TIA1, Cytotoxic granule associated RNA binding protein TIA1, Gallus gallus [Q800W4]

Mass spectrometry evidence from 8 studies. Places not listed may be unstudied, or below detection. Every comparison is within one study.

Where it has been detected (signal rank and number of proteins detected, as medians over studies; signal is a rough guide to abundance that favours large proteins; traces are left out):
- chondrogenic micromass culture [#710 of 5900 (1 study)]
- midbrain [#910 of 5800 (1 study)]
- DT40 cells [#1400 of 5100 (2 studies, 1100 to 1600)]
- bursa of Fabricius (Gallus gallus with Reticuloendotheliosis virus) [#2400 of 5600 (1 study)]
- brain [#3500 of 6300 (1 study)]
- liver [#3600 of 5300 (1 study)]

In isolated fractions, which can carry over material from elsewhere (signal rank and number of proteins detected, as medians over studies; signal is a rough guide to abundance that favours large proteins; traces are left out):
- DT40 cells, chromatin [#1600 of 5700 (1 study)]

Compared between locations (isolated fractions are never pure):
- migrasomes (collagen) vs cell body — Gallus gallus embryo cells — 1.4x lower (n=3)
- migrasomes (trypsin) vs cell body — Gallus gallus embryo cells — 1.6x lower (n=2)